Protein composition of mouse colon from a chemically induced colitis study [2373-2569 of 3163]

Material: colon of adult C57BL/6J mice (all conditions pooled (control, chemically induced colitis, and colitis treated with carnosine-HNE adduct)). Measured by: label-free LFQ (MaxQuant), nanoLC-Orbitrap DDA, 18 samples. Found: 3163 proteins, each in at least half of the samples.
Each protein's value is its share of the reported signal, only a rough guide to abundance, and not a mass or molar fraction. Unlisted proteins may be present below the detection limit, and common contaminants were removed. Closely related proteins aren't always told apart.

Membrane-bound glycerophospholipid O-acyltransferase 1 (Mboat1): 13 ppm, detected in 13 of 18; Beta-catenin-like protein 1 (Ctnnbl1): 13 ppm, detected in 17 of 18; Small ribosomal subunit protein mS39 (Ptcd3): 13 ppm, detected in 17 of 18; cAMP-dependent protein kinase catalytic subunit alpha (Prkaca): 13 ppm, detected in 16 of 18; Ribulose-phosphate 3-epimerase (Rpe): 13 ppm, detected in 15 of 18; Palmitoyltransferase ZDHHC13 (Zdhhc13): 13 ppm, detected in 16 of 18; Ubiquitin recognition factor in ER-associated degradation protein 1 (Ufd1): 13 ppm; Large ribosomal subunit protein bL12m (Mrpl12): 13 ppm; Dedicator of cytokinesis protein 7 (Dock7): 13 ppm, detected in 17 of 18; 5'-3' exonuclease PLD4 (Pld4): 13 ppm, detected in 16 of 18; Sphingomyelin phosphodiesterase 2 (Smpd2): 13 ppm, detected in 13 of 18; Voltage-gated monoatomic cation channel TMEM109 (Tmem109): 13 ppm, detected in 14 of 18; Dehydrogenase/reductase SDR family member 11 (Dhrs11): 13 ppm, detected in 14 of 18; ADP-ribosylation factor-like protein 6-interacting protein 1 (Arl6ip1): 13 ppm; WD repeat-containing protein 5 (Wdr5): 13 ppm, detected in 17 of 18; Essential MCU regulator, mitochondrial (Smdt1): 13 ppm; Large ribosomal subunit protein mL65 (Mrps30): 13 ppm, detected in 14 of 18; CDGSH iron-sulfur domain-containing protein 3, mitochondrial (Cisd3): 13 ppm, detected in 17 of 18; Septin-5 (Septin5): 13 ppm, detected in 17 of 18; Antigen peptide transporter 2 (Tap2): 13 ppm, detected in 17 of 18; 5-oxoprolinase (Oplah): 13 ppm, detected in 10 of 18; Protein farnesyltransferase/geranylgeranyltransferase type-1 subunit alpha (Fnta): 13 ppm, detected in 15 of 18; Transient receptor potential cation channel subfamily M member 4 (Trpm4): 13 ppm, detected in 16 of 18; Elongation factor-like GTPase 1 (Efl1): 13 ppm, detected in 12 of 18; Ras-related protein Rab-4B (Rab4b): 13 ppm, detected in 16 of 18; (3R)-3-hydroxyacyl-CoA dehydrogenase (Hsd17b8): 13 ppm, detected in 16 of 18; Polypeptide N-acetylgalactosaminyltransferase 1 (Galnt1): 13 ppm, detected in 17 of 18; Ubiquilin-2 (Ubqln2): 13 ppm, detected in 17 of 18; Serine/threonine-protein phosphatase PP1-gamma catalytic subunit (Ppp1cc): 13 ppm.
Anoctamin-10 (Ano10): 13 ppm, detected in 17 of 18; Triokinase/FMN cyclase (Tkfc): 13 ppm, detected in 17 of 18; Haloacid dehalogenase-like hydrolase domain-containing protein 3 (Hdhd3): 13 ppm, detected in 16 of 18; Metallothionein-1 (Mt1): 13 ppm, detected in 12 of 18; Malonate--CoA ligase ACSF3, mitochondrial (Acsf3): 13 ppm, detected in 13 of 18; Thrombospondin-4 (Thbs4): 13 ppm, detected in 17 of 18; Beta-1,4 N-acetylgalactosaminyltransferase 1 (B4galnt1): 13 ppm, detected in 16 of 18; Pyruvate dehydrogenase protein X component, mitochondrial (Pdhx): 13 ppm, detected in 16 of 18; Large ribosomal subunit protein uL4m (Mrpl4): 13 ppm, detected in 16 of 18; cGMP-specific 3',5'-cyclic phosphodiesterase (Pde5a): 13 ppm, detected in 15 of 18; Transmembrane emp24 domain-containing protein 5 (Tmed5): 13 ppm; Pleiotropic regulator 1 (Plrg1): 13 ppm, detected in 17 of 18; Diphosphomevalonate decarboxylase (Mvd): 13 ppm, detected in 14 of 18; Harmonin (Ush1c): 13 ppm, detected in 11 of 18; Immunoglobulin kappa variable 5-39 (Igkv5-39): 13 ppm, detected in 14 of 18; Peptidyl-prolyl cis-trans isomerase NIMA-interacting 1 (Pin1): 13 ppm, detected in 14 of 18; Paraspeckle component 1 (Pspc1): 13 ppm, detected in 15 of 18; ER membrane protein complex subunit 3 (Emc3): 13 ppm; Peptidyl-prolyl cis-trans isomerase C (Ppic): 13 ppm; Histone deacetylase 2 (Hdac2): 13 ppm, detected in 14 of 18; UDP-galactose translocator (Slc35a2): 12 ppm, detected in 17 of 18; Mitochondrial Rho GTPase 1 (Rhot1): 12 ppm, detected in 15 of 18; Dedicator of cytokinesis protein 1 (Dock1): 12 ppm, detected in 14 of 18; Cullin-4A (Cul4a): 12 ppm, detected in 14 of 18; High mobility group nucleosome-binding domain-containing protein 5 (Hmgn5): 12 ppm; Carboxylic ester hydrolase (Ces1b): 12 ppm, detected in 14 of 18; Syntaxin-binding protein 3 (Stxbp3): 12 ppm; Electrogenic sodium bicarbonate cotransporter 1 (Slc4a4): 12 ppm, detected in 14 of 18; Cyclic GMP-AMP phosphodiesterase SMPDL3A (Smpdl3a): 12 ppm, detected in 11 of 18.
Rho guanine nucleotide exchange factor 7 (Arhgef7): 12 ppm; Protein phosphatase 1 regulatory subunit 1B (Ppp1r1b): 12 ppm, detected in 12 of 18; Sequestosome-1 (Sqstm1): 12 ppm; Synaptojanin-2-binding protein (Synj2bp): 12 ppm, detected in 16 of 18; BAG family molecular chaperone regulator 3 (Bag3): 12 ppm; Large ribosomal subunit protein mL39 (Mrpl39): 12 ppm, detected in 17 of 18; eIF5-mimic protein 1 (Bzw2): 12 ppm, detected in 16 of 18; Importin-4 (Ipo4): 12 ppm, detected in 16 of 18; Large ribosomal subunit protein uL23m (Mrpl23): 12 ppm, detected in 12 of 18; Cell cycle control protein 50B (Tmem30b): 12 ppm; La-related protein 1 (Larp1): 12 ppm, detected in 15 of 18; Prenylcysteine oxidase 1-like (Pcyox1l): 12 ppm, detected in 16 of 18; Stromal cell-derived factor 2 (Sdf2): 12 ppm, detected in 16 of 18; Syntaxin-4 (Stx4): 12 ppm; Splicing factor 3B subunit 4 (Sf3b4): 12 ppm, detected in 17 of 18; Neutrophil cytosol factor 2 (Ncf2): 12 ppm, detected in 16 of 18; Rho guanine nucleotide exchange factor 16 (Arhgef16): 12 ppm, detected in 11 of 18; Ethylmalonyl-CoA decarboxylase (Echdc1): 12 ppm, detected in 13 of 18; Lipopolysaccharide-binding protein (Lbp): 12 ppm, detected in 9 of 18; Microtubule-associated protein 6 (Map6): 12 ppm, detected in 16 of 18; Tryptase beta-2 (Tpsb2): 12 ppm, detected in 10 of 18; N-acetylgalactosamine-6-sulfatase (Galns): 12 ppm; Ubiquitin-like-conjugating enzyme ATG3 (Atg3): 12 ppm; Glycosaminoglycan xylosylkinase (Fam20b): 12 ppm, detected in 13 of 18; Atlastin-2 (Atl2): 12 ppm, detected in 15 of 18; Retinol-binding protein 1 (Rbp1): 12 ppm; Protein sel-1 homolog 1 (Sel1l): 12 ppm, detected in 16 of 18; Plasmalemma vesicle associated protein (Plvap): 12 ppm, detected in 15 of 18; Protein SCO1 homolog, mitochondrial (Sco1): 12 ppm, detected in 17 of 18.
Cyclin-dependent kinase 5 (Cdk5): 12 ppm, detected in 17 of 18; Endoribonuclease LACTB2 (Lactb2): 12 ppm, detected in 13 of 18; Ethanolaminephosphotransferase 1 (Selenoi): 12 ppm, detected in 15 of 18; Far upstream element (FUSE) binding protein 3 (Fubp3): 12 ppm, detected in 16 of 18; Ragulator complex protein LAMTOR1 (Lamtor1): 12 ppm; CXXC motif containing zinc binding protein (Czib): 12 ppm, detected in 11 of 18; CUGBP Elav-like family member 2 (Celf2): 12 ppm; Dystroglycan 1 (Dag1): 12 ppm; Ragulator complex protein LAMTOR3 (Lamtor3): 12 ppm, detected in 12 of 18; Methyl-CpG-binding protein 2 (Mecp2): 11 ppm, detected in 15 of 18; Bifunctional epoxide hydrolase 2 (Ephx2): 11 ppm, detected in 12 of 18; Splicing factor 3B subunit 6 (Sf3b6): 11 ppm; RNA-binding protein 25 (Rbm25): 11 ppm; Serine/threonine-protein kinase 10 (Stk10): 11 ppm; Nucleoporin SEH1 (Seh1l): 11 ppm, detected in 16 of 18; Protein O-GlcNAcase (Oga): 11 ppm, detected in 13 of 18; Signal recognition particle 19 kDa protein (Srp19): 11 ppm; Large ribosomal subunit protein uL10m (Mrpl10): 11 ppm, detected in 16 of 18; Chromobox protein homolog 5 (Cbx5): 11 ppm, detected in 15 of 18; Protein XRP2 (Rp2): 11 ppm, detected in 16 of 18; Very long chain fatty acid elongase 1 (Elovl1): 11 ppm, detected in 15 of 18; ADP-ribosylation factor GTPase-activating protein 2 (Arfgap2): 11 ppm, detected in 15 of 18; Perilipin-4 (Plin4): 11 ppm; Platelet glycoprotein 4 (Cd36): 11 ppm, detected in 15 of 18; Engulfment and cell motility protein 1 (Elmo1): 11 ppm, detected in 17 of 18; DnaJ homolog subfamily C member 7 (Dnajc7): 11 ppm, detected in 16 of 18; Cdc42-interacting protein 4 (Trip10): 11 ppm, detected in 14 of 18; Ras-related protein Rab-8B (Rab8b): 11 ppm; MOB-like protein phocein (Mob4): 11 ppm, detected in 17 of 18.
Protein FAM98A (Fam98a): 11 ppm, detected in 14 of 18; ATP-binding cassette sub-family F member 2 (Abcf2): 11 ppm; Succinate dehydrogenase [ubiquinone] cytochrome b small subunit, mitochondrial (Sdhd): 11 ppm, detected in 14 of 18; Lymphocyte antigen 6A-2/6E-1 (Ly6a): 11 ppm, detected in 12 of 18; Nucleoside diphosphate kinase 3 (Nme3): 11 ppm, detected in 13 of 18; Endophilin-B2 (Sh3glb2): 11 ppm, detected in 15 of 18; N-fatty-acyl-amino acid synthase/hydrolase PM20D1 (Pm20d1): 11 ppm, detected in 15 of 18; Thioredoxin-related transmembrane protein 2 (Tmx2): 11 ppm, detected in 17 of 18; Alpha-N-acetylglucosaminidase (Naglu): 11 ppm, detected in 17 of 18; ER membrane protein complex subunit 8 (Emc8): 11 ppm, detected in 16 of 18; Importin subunit alpha-4 (Kpna3): 11 ppm, detected in 17 of 18; Mannose-P-dolichol utilization defect 1 protein (Mpdu1): 11 ppm, detected in 15 of 18; Small ribosomal subunit protein mS29 (Dap3): 11 ppm, detected in 16 of 18; Golgi reassembly-stacking protein 1 (Gorasp1): 11 ppm, detected in 14 of 18; Ran-binding protein 3 (Ranbp3): 11 ppm, detected in 17 of 18; Translation initiation factor eIF2B subunit beta (Eif2b2): 11 ppm, detected in 16 of 18; Large ribosomal subunit protein uL13m (Mrpl13): 11 ppm, detected in 14 of 18; U6 snRNA-associated Sm-like protein LSm4 (Lsm4): 11 ppm, detected in 17 of 18; N-alpha-acetyltransferase 50 (Naa50): 11 ppm, detected in 17 of 18; NLR family member X1 (Nlrx1): 11 ppm, detected in 16 of 18; SEC24 homolog B, COPII coat complex component (Sec24b): 11 ppm, detected in 15 of 18; Caspase-6 (Casp6): 11 ppm, detected in 15 of 18; Cytochrome c oxidase subunit 7A2, mitochondrial (Cox7a2): 11 ppm, detected in 16 of 18; Polypeptide N-acetylgalactosaminyltransferase 2 (Galnt2): 11 ppm, detected in 17 of 18; F-box only protein 50 (Nccrp1): 11 ppm, detected in 14 of 18; Mas-related G-protein coupled receptor member F (Mrgprf): 11 ppm, detected in 17 of 18; Antiviral innate immune response receptor RIG-I (Rigi): 11 ppm, detected in 15 of 18; C4b-binding protein (C4bpa): 11 ppm, detected in 9 of 18; Protein O-glucosyltransferase 3 (Poglut3): 11 ppm, detected in 14 of 18.
GDP-fucose protein O-fucosyltransferase 1 (Pofut1): 11 ppm, detected in 16 of 18; Golgi SNAP receptor complex member 1 (Gosr1): 11 ppm, detected in 16 of 18; AP2-associated protein kinase 1 (Aak1): 11 ppm, detected in 17 of 18; Reticulon (Rtn1): 11 ppm, detected in 12 of 18; Hephaestin (Heph): 11 ppm, detected in 12 of 18; Lipid scramblase CLPTM1L (Clptm1l): 11 ppm, detected in 16 of 18; Small ribosomal subunit protein uS5m (Mrps5): 11 ppm, detected in 12 of 18; LanC-like protein 2 (Lancl2): 11 ppm, detected in 16 of 18; Transmembrane protein 256 (Tmem256): 11 ppm, detected in 15 of 18; Trafficking protein particle complex subunit 3 (Trappc3): 11 ppm, detected in 17 of 18; Cytosolic endo-beta-N-acetylglucosaminidase (Engase): 11 ppm, detected in 15 of 18; Serine/threonine-protein kinase 4 (Stk4): 11 ppm, detected in 12 of 18; AP-3 complex subunit sigma-1 (Ap3s1): 11 ppm; Nuclear pore complex protein Nup98-Nup96 (Nup98): 11 ppm, detected in 13 of 18; Ferrochelatase, mitochondrial (Fech): 11 ppm, detected in 15 of 18; Procathepsin L (Ctsl): 11 ppm, detected in 11 of 18; Inactive tyrosine-protein kinase 7 (Ptk7): 11 ppm, detected in 15 of 18; Sulfate transporter (Slc26a2): 11 ppm, detected in 16 of 18; Carnitine O-acetyltransferase (Crat): 11 ppm, detected in 15 of 18; Transcription elongation regulator 1 (Tcerg1): 11 ppm, detected in 16 of 18; Secretogranin-1 (Chgb): 11 ppm; Alpha-mannosidase 2C1 (Man2c1): 11 ppm, detected in 13 of 18; tRNA N6-adenosine threonylcarbamoyltransferase (Osgep): 11 ppm, detected in 17 of 18; Actin-histidine N-methyltransferase (Setd3): 10 ppm, detected in 14 of 18; Ribose-phosphate pyrophosphokinase 2 (Prps2): 10 ppm, detected in 13 of 18; RIKEN cDNA 2200002D01 gene (2200002D01Rik): 10 ppm, detected in 10 of 18; Chloride anion exchanger (Slc26a3): 10 ppm, detected in 12 of 18; Long-chain fatty acid transport protein 4 (Slc27a4): 10 ppm; Glutathione hydrolase 5 proenzyme (Ggt5): 10 ppm.
Charged multivesicular body protein 3 (Chmp3): 10 ppm, detected in 17 of 18; Epidermal growth factor receptor (Egfr): 10 ppm, detected in 15 of 18; Methylosome subunit pICln (Clns1a): 10 ppm, detected in 17 of 18; Ganglioside GM2 activator (Gm2a): 10 ppm, detected in 16 of 18; Protein farnesyltransferase subunit beta (Fntb): 10 ppm, detected in 13 of 18; Mitochondrial 10-formyltetrahydrofolate dehydrogenase (Aldh1l2): 10 ppm, detected in 12 of 18; Polyunsaturated fatty acid 5-lipoxygenase (Alox5): 10 ppm, detected in 11 of 18; PDZ domain-containing protein 11 (Pdzd11): 10 ppm, detected in 13 of 18; N-acetyl-D-glucosamine kinase (Nagk): 10 ppm, detected in 11 of 18; NmrA-like family domain-containing protein 1 (Nmral1): 10 ppm, detected in 14 of 18; Receptor-type tyrosine-protein phosphatase kappa (Ptprk): 10 ppm, detected in 14 of 18; PC4 and SFRS1-interacting protein (Psip1): 10 ppm, detected in 13 of 18; TOM1-like protein 2 (Tom1l2): 10 ppm, detected in 17 of 18; Large ribosomal subunit protein uL1m (Mrpl1): 10 ppm, detected in 15 of 18; LIM and cysteine-rich domains protein 1 (Lmcd1): 10 ppm, detected in 13 of 18; GTP-binding protein (Ifi47): 10 ppm, detected in 17 of 18; THUMP domain-containing protein 1 (Thumpd1): 10 ppm, detected in 14 of 18; Ubiquitin-associated protein 2-like (Ubap2l): 10 ppm, detected in 17 of 18; Tyrosine-protein kinase BAZ1B (Baz1b): 10 ppm, detected in 15 of 18; Protein S100-A4 (S100a4): 10 ppm; Synapse-associated protein 1 (Syap1): 10 ppm, detected in 14 of 18; Choline-phosphate cytidylyltransferase A (Pcyt1a): 10 ppm; Four and a half LIM domains protein 2 (Fhl2): 10 ppm, detected in 14 of 18.